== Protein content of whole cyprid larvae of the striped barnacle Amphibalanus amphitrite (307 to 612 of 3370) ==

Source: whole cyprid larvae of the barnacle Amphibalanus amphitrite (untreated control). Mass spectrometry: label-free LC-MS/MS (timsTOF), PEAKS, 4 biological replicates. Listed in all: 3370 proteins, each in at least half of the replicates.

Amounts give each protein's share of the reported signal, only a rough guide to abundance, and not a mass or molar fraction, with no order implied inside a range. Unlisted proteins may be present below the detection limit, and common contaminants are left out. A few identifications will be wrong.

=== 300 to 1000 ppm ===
XP_043188056.1 (sulfide:quinone oxidoreductase mitochondrial-like isoform X2); XP_043188062.1 (alpha-2-macroglobulin-like isoform X3); XP_043188361.1 (glycogen phosphorylase-like); XP_043188559.1 (ubiquitin-fold modifier 1); XP_043188849.1 (ATPase family AAA domain-containing protein 3A homolog); XP_043189060.1 (serine/threonine-protein phosphatase 2A 65 kDa regulatory subunit A alpha isoform-like isoform X2); XP_043189149.1 (fasciclin-2-like isoform X4); XP_043189796.1 (cuticle protein 18.6-like isoform X2); XP_043189842.1 (2 4-dienoyl-CoA reductase [(3E)-enoyl-CoA-producing] mitochondrial-like isoform X2); XP_043190256.1 (caspase-1-like); XP_043191305.1 (isocitrate dehydrogenase); XP_043191953.1 (serine/arginine-rich splicing factor 1A-like).
XP_043192077.1 (nucleosome assembly protein 1-like 1-B); XP_043192177.1 (GTP-binding protein SAR1b-like isoform X2); XP_043192448.1 (hydroxyacylglutathione hydrolase mitochondrial-like isoform X1); XP_043192639.1 (uncharacterized protein LOC122365467 isoform X2); XP_043192848.1 (myosin regulatory light chain 2-like); XP_043192912.1 (heterogeneous nuclear ribonucleoprotein K-like isoform X4); XP_043192943.1 (NADP-dependent malic enzyme-like isoform X4); XP_043193092.1 (chromobox protein homolog 1-like isoform X1); XP_043193814.1 (signal recognition particle subunit SRP72-like isoform X1); XP_043194115.1 (dolichyl-diphosphooligosaccharide--protein glycosyltransferase subunit 2-like); XP_043194422.1 (V-type proton ATPase subunit C 1-A-like isoform X2); XP_043195109.1 (cofilin/actin-depolymerizing factor homolog isoform X1).
XP_043195529.1 (tubulin alpha-1 chain-like); XP_043195957.1 (tubulin alpha chain-like); XP_043196045.1 (uncharacterized protein ZK1073.1-like isoform X3); XP_043196390.1 (sodium/calcium exchanger regulatory protein 1-like); XP_043196423.1 (angiotensin-converting enzyme-like); XP_043196444.1 (heterogeneous nuclear ribonucleoprotein L-like); XP_043196518.1 (electron transfer flavoprotein-ubiquinone oxidoreductase mitochondrial-like); XP_043197116.1 (uncharacterized protein LOC122367779); XP_043197168.1 (acetylcholine receptor subunit alpha-type acr-16-like); XP_043197281.1 (nucleolar protein 56-like); XP_043197487.1 (adenosine kinase-like); XP_043197558.1 (uncharacterized protein LOC122368020).
XP_043197745.1 (uncharacterized protein LOC122368140); XP_043197844.1 (NHP2-like protein 1); XP_043197903.1 (uncharacterized protein LOC122368232); XP_043198430.1 (protein transport protein Sec24C-like); XP_043198519.1 (proteasome subunit alpha type-1-like); XP_043198739.1 (uncharacterized protein LOC122368650); XP_043199563.1 (fumarylacetoacetase-like); XP_043199846.1 (uncharacterized protein LOC122369284 isoform X4); XP_043199851.1 (hsc70-interacting protein-like); XP_043199868.1 (UTP--glucose-1-phosphate uridylyltransferase-like isoform X2); XP_043199952.1 (peroxiredoxin-5 mitochondrial-like isoform X3); XP_043200033.1 (NADH dehydrogenase [ubiquinone] 1 beta subcomplex subunit 9-like).
XP_043200145.1 (piwi-like protein Siwi); XP_043200219.1 (adenosylhomocysteinase-like); XP_043200226.1 (insulin-like growth factor 2 mRNA-binding protein 1 isoform X1); XP_043200230.1 (V-type proton ATPase subunit d); XP_043200671.1 (aspartate aminotransferase mitochondrial-like); XP_043200907.1 (peptidyl-prolyl cis-trans isomerase Fkbp12-like); XP_043200992.1 (apoptosis-inducing factor 1 mitochondrial-like); XP_043201727.1 (RNA-binding protein 1-like isoform X2); XP_043201758.1 (eukaryotic translation initiation factor 3 subunit F-like); XP_043201970.1 (histone H1-like); XP_043202041.1 (larval cuticle protein 65Ag1-like); XP_043202753.1 (heme-binding protein 1-like).
XP_043202948.1 (ATP-dependent RNA helicase DDX3X-like isoform X2); XP_043203260.1 (obscurin-like isoform X2); XP_043203655.1 (proteasome subunit alpha type-4-like); XP_043204067.1 (programmed cell death 6-interacting protein-like); XP_043204954.1 (alanine--glyoxylate aminotransferase-like isoform X2); XP_043204976.1 (annexin A5-like); XP_043205345.1 (tubulin alpha-1 chain-like); XP_043205452.1 (larval cuticle protein A3A-like isoform X2); XP_043205539.1 (40S ribosomal protein S15a); XP_043205753.1 (CDGSH iron-sulfur domain-containing protein 1-like isoform X3); XP_043206024.1 (26S proteasome regulatory subunit 4); XP_043206037.1 (26S proteasome regulatory subunit 8 isoform X2).
XP_043206139.1 (uncharacterized protein LOC122372693); XP_043206733.1 (cell migration-inducing and hyaluronan-binding protein-like); XP_043206743.1 (rho GDP-dissociation inhibitor 2-like isoform X2); XP_043207181.1 (RNA-binding protein lark-like isoform X3); XP_043207205.1 (adenylate kinase isoenzyme 1-like isoform X1); XP_043208096.1 (60S ribosomal protein L18-like); XP_043208217.1 (aconitate hydratase mitochondrial-like); XP_043208686.1 (annexin-B12-like); XP_043208858.1 (flexible cuticle protein 12-like); XP_043209219.1 (C-factor-like); XP_043209429.1 (proteasome subunit alpha type-5-like isoform X2); XP_043209776.1 (S-formylglutathione hydrolase-like).
XP_043210216.1 (hematopoietic prostaglandin D synthase-like); XP_043210369.1 (delta-1-pyrroline-5-carboxylate dehydrogenase mitochondrial-like); XP_043210994.1 (elongation factor Tu mitochondrial-like); XP_043211161.1 (acyl carrier protein mitochondrial-like); XP_043211326.1 (myosin heavy chain kinase B-like isoform X1); XP_043211407.1 (superoxide dismutase); XP_043211757.1 (DNA ligase 1-like isoform X3); XP_043212361.1 (peptidyl-prolyl cis-trans isomerase FKBP9-like); XP_043212389.1 (venom serine carboxypeptidase-like); XP_043212425.1 (60S ribosomal protein L26-like); XP_043212451.1 (vesicle-trafficking protein SEC22b-like partial); XP_043212452.1 (dihydrolipoyllysine-residue succinyltransferase component of 2-oxoglutarate dehydrogenase complex mitochondrial-like).
XP_043212978.1 (myosin regulatory light chain 2-like); XP_043213286.1 (calbindin-32-like isoform X4); XP_043213592.1 (heterogeneous nuclear ribonucleoprotein K-like isoform X4); XP_043214297.1 (troponin C-like); XP_043214324.1 (troponin C); XP_043214547.1 (coatomer subunit epsilon-like); XP_043214625.1 (NADH dehydrogenase [ubiquinone] iron-sulfur protein 3 mitochondrial-like); XP_043214812.1 (60S ribosomal protein L18a-like isoform X1); XP_043216006.1 (prolyl endopeptidase-like isoform X1); XP_043216076.1 (phosphoacetylglucosamine mutase-like isoform X2); XP_043216109.1 (sarcoplasmic calcium-binding protein 1-like isoform X1); XP_043216244.1 (cytochrome b5-like).
XP_043216436.1 (regulator of chromosome condensation-like); XP_043216495.1 (tubulin alpha-1 chain-like); XP_043216536.1 (paramyosin long form-like isoform X1); XP_043216871.1 (talin-2-like isoform X5); XP_043217348.1 (laminin subunit alpha-like); XP_043217578.1 (indole-3-acetaldehyde oxidase-like isoform X1); XP_043217694.1 (talin-2-like isoform X6); XP_043217695.1 (phosphatidylinositol transfer protein alpha isoform-like isoform X1); XP_043217705.1 (lectin BRA-3-like); XP_043217909.1 (eukaryotic translation initiation factor 3 subunit I-like); XP_043218184.1 (F-actin-capping protein subunit alpha-like); XP_043218562.1 (muscle-specific protein 20-like isoform X1).
XP_043218808.1 (eukaryotic translation initiation factor 4H-like); XP_043218865.1 (programmed cell death protein 4-like); XP_043219370.1 (actin-related protein 2/3 complex subunit 2-like); XP_043219903.1 (rRNA 2'-O-methyltransferase fibrillarin-like); XP_043219952.1 (glyoxalase domain-containing protein 4-like); XP_043220321.1 (cell surface glycoprotein 1-like isoform X24); XP_043220640.1 (myosin regulatory light chain sqh); XP_043220717.1 (spermine synthase-like); XP_043220791.1 (protein transport protein Sec23A-like isoform X7); XP_043220830.1 (protein transport protein Sec23A-like isoform X8); XP_043220834.1 (leucine--tRNA ligase cytoplasmic-like); XP_043221172.1 (neutral alpha-glucosidase AB-like).
XP_043221177.1 (nascent polypeptide-associated complex subunit alpha muscle-specific form-like isoform X2); XP_043221374.1 (C-1-tetrahydrofolate synthase cytoplasmic-like); XP_043221515.1 (moesin/ezrin/radixin homolog 1-like isoform X2); XP_043221546.1 (peroxiredoxin-6-like isoform X2); XP_043221773.1 (alpha-aminoadipic semialdehyde synthase mitochondrial-like isoform X4); XP_043221863.1 (hydroxysteroid dehydrogenase-like protein 2); XP_043222149.1 (probable ATP-dependent RNA helicase vasa-like isoform X2); XP_043222272.1 (dihydropyrimidinase-like isoform X2); XP_043222308.1 (scaffold attachment factor B1-like isoform X1); XP_043222460.1 (co-chaperone protein daf-41-like); XP_043222706.1 (very-long-chain 3-oxoacyl-CoA reductase-like); XP_043223191.1 (4-hydroxyphenylpyruvate dioxygenase-like).
XP_043223986.1 (dihydrolipoyllysine-residue acetyltransferase component of pyruvate dehydrogenase complex mitochondrial-like); XP_043224066.1 (nucleosome assembly protein 1-like 1); XP_043224648.1 (myosin light chain 1-like isoform X1); XP_043224977.1 (vesicle-fusing ATPase 1-like); XP_043225247.1 (uncharacterized protein LOC122383151); XP_043225428.1 (14-3-3 protein epsilon-like); XP_043225574.1 (40S ribosomal protein S10-like); XP_043225711.1 (serine hydroxymethyltransferase mitochondrial-like); XP_043225766.1 (60S ribosomal protein L28-like isoform X3); XP_043226035.1 (insulin-like growth factor 2 mRNA-binding protein 2 partial); XP_043226206.1 (aspartate--tRNA ligase cytoplasmic-like); XP_043226773.1 (heat shock protein beta-1-like).
XP_043227027.1 (C-terminal-binding protein-like isoform X4); XP_043227791.1 (cysteine desulfurase mitochondrial-like); XP_043227922.1 (GDP-mannose 4 6 dehydratase-like); XP_043228111.1 (40S ribosomal protein S9-like); XP_043228149.1 (FK506-binding protein 2-like); XP_043228164.1 (nuclear receptor coactivator 5-like); XP_043228167.1 (spliceosome RNA helicase DDX39B-like); XP_043228801.1 (xaa-Pro dipeptidase-like); XP_043229024.1 (translation initiation factor IF-2-like); XP_043229322.1 (ras-like protein); XP_043229673.1 (dynactin subunit 2-like); XP_043229679.1 (cell migration-inducing and hyaluronan-binding protein-like).
XP_043229875.1 (endocuticle structural glycoprotein SgAbd-4-like isoform X1); XP_043229877.1 (endocuticle structural glycoprotein SgAbd-4-like); XP_043229976.1 (sarcoplasmic calcium-binding protein 1-like isoform X2); XP_043230783.1 (far upstream element-binding protein 1-like isoform X1); XP_043230901.1 (40S ribosomal protein S5); XP_043231188.1 (tripeptidyl-peptidase 2-like); XP_043231235.1 (sulfotransferase 1A1-like isoform X1); XP_043231270.1 (rhodanese domain-containing protein CG4456-like isoform X2); XP_043231314.1 (tubulin beta chain-like); XP_043232033.1 (uncharacterized protein LOC122386676); XP_043232469.1 (mitochondrial-processing peptidase subunit beta-like); XP_043232575.1 (glycogen phosphorylase-like).
XP_043232649.1 (cAMP-dependent protein kinase type II regulatory subunit-like); XP_043232907.1 (succinyl-CoA:3-ketoacid coenzyme A transferase 1 mitochondrial-like isoform X1); XP_043233271.1 (C-type mannose receptor 2-like); XP_043233413.1 (pyruvate dehydrogenase protein X component mitochondrial-like isoform X2); XP_043233504.1 (larval cuticle protein 65Ag1-like); XP_043233972.1 (heat shock protein beta-1-like); XP_043234020.1 (protein SET-like isoform X2); XP_043234565.1 (vitellogenin-3-like); XP_043235244.1 (sodium/potassium-transporting ATPase subunit beta-like); XP_043235404.1 (60S ribosomal protein L38-like); XP_043235636.1 (lamin-C-like); XP_043235935.1 (myosin regulatory light chain 2-like).
XP_043236534.1 (cathepsin L-like isoform X3); XP_043236676.1 (pyrimidodiazepine synthase-like); XP_043236881.1 (endocuticle structural glycoprotein SgAbd-1-like); XP_043237334.1 (basement membrane-specific heparan sulfate proteoglycan core protein-like isoform X5); XP_043237385.1 (26S proteasome non-ATPase regulatory subunit 11-like); XP_043237630.1 (cytochrome b-c1 complex subunit Rieske mitochondrial-like isoform X1); XP_043237639.1 (uncharacterized protein LOC122389550); XP_043238081.1 (probable serine--tRNA ligase cytoplasmic isoform X4); XP_043238086.1 (skin secretory protein xP2-like isoform X3); XP_043238153.1 (60S ribosomal protein L30-like); XP_043238270.1 (titin-like isoform X1); XP_043238277.1 (obscurin-like isoform X8).
XP_043238486.1 (40S ribosomal protein S23); XP_043238663.1 (tropomyosin isoform X4); XP_043238718.1 (digestive cysteine proteinase 2-like); XP_043239090.1 (probable aminopeptidase NPEPL1); XP_043239159.1 (short-chain specific acyl-CoA dehydrogenase mitochondrial-like); XP_043239512.1 (ferritin subunit-like); XP_043239902.1 (uncharacterized protein LOC122390744); XP_043240362.1 (casein kinase II subunit alpha); XP_043240815.1 (uncharacterized protein LOC122391203 isoform X1); XP_043241932.1 (superoxide dismutase); XP_043243031.1 (histone acetyltransferase type B catalytic subunit-like isoform X3); XP_043243196.1 (piwi-like protein Siwi).
XP_043243680.1 (60S ribosomal protein L14-like); XP_043244059.1 (nucleolar protein dao-5-like); XP_043244212.1 (2-deoxy-scyllo-inosamine dehydrogenase-like); XP_043244286.1 (putative aminopeptidase W07G4.4); XP_043244570.1 (acetylcholine receptor subunit alpha-type acr-16-like); XP_043244573.1 (trifunctional enzyme subunit beta mitochondrial-like); XP_043244725.1 (tyrosine--tRNA ligase cytoplasmic-like); XP_043244897.1 (26S proteasome non-ATPase regulatory subunit 14 isoform X1); XP_043245012.1 (dolichyl-diphosphooligosaccharide--protein glycosyltransferase 48 kDa subunit-like); XP_043245165.1 (ras-related protein Rab-7a-like); XP_043245308.1 (fumarate hydratase mitochondrial-like); XP_043245938.1 (proteasome subunit alpha type-3-like isoform X4).
XP_043246112.1 (MICOS complex subunit Mic10-like); XP_043246259.1 (60S ribosomal protein L15-like); XP_043246308.1 (uncharacterized protein LOC122393914); XP_043246362.1 (MTOR-associated protein MEAK7-like isoform X1); XP_043246364.1 (MTOR-associated protein MEAK7-like isoform X3); XP_043246532.1 (proteasome subunit alpha type-6-like); XP_043246718.1 (tripeptidyl-peptidase 2-like); XP_043247620.1 (peptidyl-prolyl cis-trans isomerase FKBP4-like).

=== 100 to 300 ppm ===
XP_043189658.1 (protein l(2)37Cc-like); XP_043190112.1 (glutathione peroxidase 1-like); XP_043190831.1 (prefoldin subunit 3-like isoform X2); XP_043192555.1 (ADP-ribosylation factor 2); XP_043196210.1 (glyceraldehyde-3-phosphate dehydrogenase 2-like); XP_043196258.1 (putative oxidoreductase GLYR1 homolog); XP_043196888.1 (uncharacterized protein LOC122367642 partial); XP_043197058.1 (protein PALS2-like); XP_043197541.1 (uncharacterized protein LOC122368017); XP_043202168.1 (papilin-like); XP_043202903.1 (dolichyl-diphosphooligosaccharide--protein glycosyltransferase subunit 1-like); XP_043203545.1 (charged multivesicular body protein 4b-like); XP_043204408.1 (V-type proton ATPase subunit F-like); XP_043206523.1 (aspartate aminotransferase mitochondrial-like); XP_043207876.1 (eukaryotic peptide chain release factor subunit 1); XP_043208458.1 (thioredoxin mitochondrial-like); XP_043208681.1 (growth factor receptor-bound protein 2-like); XP_043209833.1 (troponin I-like isoform X8); XP_043210183.1 (flightin-like); XP_043211618.1 (macrophage migration inhibitory factor homolog).
XP_043212341.1 (G-protein coupled receptor moody-like); XP_043212814.1 (valine--tRNA ligase-like isoform X2); XP_043213154.1 (probable ATP-dependent RNA helicase DDX17); XP_043214172.1 (flotillin-1-like); XP_043214346.1 (glutamine synthetase-like isoform X2); XP_043215073.1 (calcium-binding mitochondrial carrier protein Aralar1-like isoform X3); XP_043215764.1 (nucleoredoxin-like protein 2); XP_043216206.1 (sulfite oxidase-like); XP_043216509.1 (acidic leucine-rich nuclear phosphoprotein 32 family member B-like); XP_043216613.1 (lysine--tRNA ligase-like isoform X1); XP_043217125.1 (cystathionine beta-synthase-like isoform X1); XP_043217129.1 (cystathionine beta-synthase-like isoform X2); XP_043218571.1 (muscle-specific protein 20-like isoform X2); XP_043220123.1 (kinesin light chain-like isoform X11); XP_043220126.1 (kinesin light chain-like isoform X14); XP_043220680.1 (ATP synthase subunit O mitochondrial-like); XP_043221779.1 (myc box-dependent-interacting protein 1-like isoform X2); XP_043222143.1 (eukaryotic translation initiation factor 5A-like); XP_043222462.1 (alcohol dehydrogenase class-3-like); XP_043223018.1 (coatomer subunit alpha-like).
XP_043223218.1 (RNA-binding protein spenito-like); XP_043223333.1 (inosine-5'-monophosphate dehydrogenase 1-like); XP_043223403.1 (regucalcin-like); XP_043224288.1 (uncharacterized protein LOC122382690); XP_043225155.1 (sulfite oxidase-like); XP_043225407.1 (alpha-1-antiproteinase F-like); XP_043225937.1 (ankyrin-3-like); XP_043226208.1 (acetyl-coenzyme A synthetase 2-like mitochondrial isoform X1); XP_043226494.1 (thimet oligopeptidase-like isoform X1); XP_043226938.1 (clathrin heavy chain-like isoform X2); XP_043226946.1 (proteasome subunit beta type-2-like); XP_043228269.1 (transmembrane emp24 domain-containing protein 2-like); XP_043228274.1 (NADPH--cytochrome P450 reductase-like); XP_043228441.1 (glutathione reductase mitochondrial-like isoform X2); XP_043229883.1 (tubulin alpha-1 chain-like); XP_043231759.1 (arrestin homolog); XP_043231957.1 (gelsolin cytoplasmic-like); XP_043233036.1 (prefoldin subunit 2-like); XP_043235856.1 (ubiquitin carboxyl-terminal hydrolase isozyme L5-like isoform X1); XP_043236414.1 (protein phosphatase 1B-like).
XP_043238029.1 (troponin I-like isoform X10); XP_043238278.1 (phospholipid hydroperoxide glutathione peroxidase-like); XP_043238375.1 (phosphotriesterase-related protein-like); XP_043242756.1 (peptidyl-prolyl cis-trans isomerase FKBP12-like); XP_043243283.1 (methionine aminopeptidase 2-like isoform X2); XP_043244027.1 (MICOS complex subunit MIC19-like); XP_043244873.1 (valine--tRNA ligase-like isoform X2); XP_043245642.1 (importin subunit alpha-5-like); XP_043245752.1 (protein singed-like isoform X2); XP_043247126.1 (venom serine carboxypeptidase-like).